**Lipids of rat distal colon detected in positive-ion mode (rows 1–146 of 293)**

Whole distal colon was taken from rats fed a control diet without fish oil and without tumors. Lipids were profiled by reversed-phase LC-MS in positive-ion mode. This mode favours neutral lipids such as triacylglycerols, diacylglycerols and cholesteryl esters, along with choline-containing lipids such as PC, LPC and sphingomyelin.

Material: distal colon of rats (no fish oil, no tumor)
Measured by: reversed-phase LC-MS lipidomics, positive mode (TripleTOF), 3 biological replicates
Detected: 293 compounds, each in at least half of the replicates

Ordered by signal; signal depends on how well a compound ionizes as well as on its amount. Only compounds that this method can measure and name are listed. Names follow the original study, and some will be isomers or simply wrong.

| Rank | Name |
| --- | --- |
| 1 | TG 48:3 |
| 2 | TG 48:2 |
| 3 | TG 46:2 |
| 4 | TG 54:3 |
| 5 | TG 42:1 |
| 6 | TG 54:4 |
| 7 | TG 44:1 |
| 8 | TG 52:2 |
| 9 | TG 46:1 |
| 10 | SM 34:1 |
| 11 | TG 52:3 |
| 12 | TG 50:2 |
| 13 | TG 42:2 |
| 14 | TG 44:2 |
| 15 | TG 50:3 |
| 16 | TG 52:4 |
| 17 | TG 46:3 |
| 18 | TG 54:5 |
| 19 | TG 54:2 |
| 20 | PE 38:4 |
| 21 | TG 48:1 |
| 22 | SM 36:1 |
| 23 | LPC 18:0 |
| 24 | TG 50:1 |
| 25 | PC 36:2 |
| 26 | TG 50:4 |
| 27 | SM 42:2 |
| 28 | TG 40:0 |
| 29 | TG 40:1 |
| 30 | TG 52:1 |
| 31 | LPC 16:0 |
| 32 | PE P-38:5 |
| 33 | TG 42:0 |
| 34 | TG 52:5 |
| 35 | DG 36:2 |
| 36 | SM 42:1 |
| 37 | PC 38:3 |
| 38 | SM 40:1 |
| 39 | TG 51:2 |
| 40 | DG 36:3 |
| 41 | TG 54:6 |
| 42 | DG 38:4 |
| 43 | SM 36:2 |
| 44 | TG 54:1 |
| 45 | TG 46:0 |
| 46 | PE 36:4 |
| 47 | TG 56:3 |
| 48 | DG 34:2 |
| 49 | PC 32:2 |
| 50 | TG 50:5 |
| 51 | TG 56:4 |
| 52 | LPE 18:0 |
| 53 | PC 31:0 |
| 54 | TG 48:0 |
| 55 | TG 50:0 |
| 56 | TG 56:5 |
| 57 | TG 51:3 |
| 58 | SM 34:2 |
| 59 | LPC 18:1 |
| 60 | TG 56:6 |
| 61 | PE 38:6 |
| 62 | DG 30:1 |
| 63 | PE 36:1 |
| 64 | TG 56:7 |
| 65 | TG 52:6 |
| 66 | DG 30:2 |
| 67 | PE 38:3 |
| 68 | SM 40:2 |
| 69 | TG 53:3 |
| 70 | TG 52:0 |
| 71 | PE 40:7 |
| 72 | DG 36:1 |
| 73 | SM 41:1 |
| 74 | PE P-36:3 |
| 75 | TG 54:7 |
| 76 | DG 32:1 |
| 77 | PC 40:2 |
| 78 | TG 51:1 |
| 79 | TG 58:3 |
| 80 | TG 55:3 |
| 81 | PE 34:2 |
| 82 | DG 32:2 |
| 83 | TG 49:2 |
| 84 | DG 36:4 |
| 85 | LPE 18:1 |
| 86 | TG 58:2 |
| 87 | TG 56:8 |
| 88 | TG 58:6 |
| 89 | LPC 20:4 |
| 90 | TG 53:1 |
| 91 | LPE 20:4 |
| 92 | LPC 18:2 |
| 93 | TG 58:5 |
| 94 | TG 58:7 |
| 95 | TG 52:7 |
| 96 | DG 38:3 |
| 97 | TG 56:1 |
| 98 | LPE 16:0 |
| 99 | TG 53:4 |
| 100 | DG 32:0 |
| 101 | SM 32:1 |
| 102 | DG 38:5 |
| 103 | TG 49:3 |
| 104 | TG 58:8 |
| 105 | DG 34:3 |
| 106 | TG 49:1 |
| 107 | PE 21:4 |
| 108 | TG 54:0 |
| 109 | SM 41:2 |
| 110 | DG 28:1 |
| 111 | PE P-34:2 |
| 112 | DG 40:4 |
| 113 | PC 42:10 |
| 114 | SM 37:1 |
| 115 | DG 34:0 |
| 116 | LPC 20:1 |
| 117 | LPC P-18:0 |
| 118 | TG 51:4 |
| 119 | PE 36:5 |
| 120 | SM 39:1 |
| 121 | LPC 22:0 |
| 122 | DG 38:2 |
| 123 | LPC 20:0 |
| 124 | DG 28:0 |
| 125 | DG 26:0 |
| 126 | CE 22:1 |
| 127 | PC 33:3 |
| 128 | PC 39:4 |
| 129 | SM 45:0 |
| 130 | SM 43:1 |
| 131 | DG 40:5 |
| 132 | SM 42:4 |
| 133 | PC 44:4 |
| 134 | LPC 16:1 |
| 135 | PC 42:7 |
| 136 | LPC 24:0 |
| 137 | TG 58:1 |
| 138 | SM 43:2 |
| 139 | TG 53:0 |
| 140 | DG 30:0 |
| 141 | TG 54:8 |
| 142 | LPC 14:0 |
| 143 | PC 32:3 |
| 144 | DG 30:3 |
| 145 | TG 58:9 |
| 146 | TG 49:0 |

Triacylglycerols dominate, led by TG 48:3, TG 48:2 and TG 46:2, and sphingomyelin SM 34:1 is the leading polar lipid. Triacylglycerols ionize strongly as ammonium adducts in positive mode, and in whole colon they may partly come from adherent fat or luminal contents.